## DGDG 16:0_16:0

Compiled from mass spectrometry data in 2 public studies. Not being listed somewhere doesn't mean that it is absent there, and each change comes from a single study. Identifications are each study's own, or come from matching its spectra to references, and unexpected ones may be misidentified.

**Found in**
• shoot (Arabidopsis thaliana)	1 study
• fruit (Fragaria x ananassa)	1 study
• fruit (Malus domestica)	1 study
• feces (Mus musculus)	1 study